Less-polar metabolites in particulate matter from an Antarctic seawater community incubated at ambient temperature and salinity

Surface seawater from near Palmer Station was incubated for about ten days at 0 °C and salinity 35 with f/2 nutrients under a 20:4 h light:dark cycle, serving as the control for incubations mimicking sea-ice formation and melt. Particles were collected on 0.2 µm filters and a targeted panel of less polar metabolites was measured by reversed-phase LC-MS in positive ion mode.

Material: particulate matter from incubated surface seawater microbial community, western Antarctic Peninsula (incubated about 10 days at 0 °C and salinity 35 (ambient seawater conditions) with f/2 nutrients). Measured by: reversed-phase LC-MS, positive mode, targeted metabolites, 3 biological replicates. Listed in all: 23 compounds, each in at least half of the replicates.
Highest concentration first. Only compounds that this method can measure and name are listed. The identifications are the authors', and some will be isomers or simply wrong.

{"Rank": 1, "Metabolite": "Phenylalanine"}
{"Rank": 2, "Metabolite": "S-Adenosylmethionine"}
{"Rank": 3, "Metabolite": "Tryptophan"}
{"Rank": 4, "Metabolite": "Carotene"}
{"Rank": 5, "Metabolite": "Xanthine"}
{"Rank": 6, "Metabolite": "CAR 4:0"}
{"Rank": 7, "Metabolite": "Indoleacetic acid"}
{"Rank": 8, "Metabolite": "Glutathione"}
{"Rank": 9, "Metabolite": "7-Dehydrocholesterol"}
{"Rank": 10, "Metabolite": "Vitamin B6"}
{"Rank": 11, "Metabolite": "C14-HSL"}
{"Rank": 12, "Metabolite": "Kynurenine"}
{"Rank": 13, "Metabolite": "Methylthioadenosine"}
{"Rank": 14, "Metabolite": "Pantothenic acid"}
{"Rank": 15, "Metabolite": "Pyridoxal"}
{"Rank": 16, "Metabolite": "Agmatine"}
{"Rank": 17, "Metabolite": "Riboflavin"}
{"Rank": 18, "Metabolite": "3-Oxo-C12-HSL"}
{"Rank": 19, "Metabolite": "3-Hydroxy-C12-HSL"}
{"Rank": 20, "Metabolite": "Methyl indole-3-acetate"}
{"Rank": 21, "Metabolite": "Indole-3-acetamide"}
{"Rank": 22, "Metabolite": "3-Oxo-C8-HSL"}
{"Rank": 23, "Metabolite": "Desthiobiotin"}

The f/2 amendment supplies vitamins and nutrients, so some pools may differ from those of unamended seawater.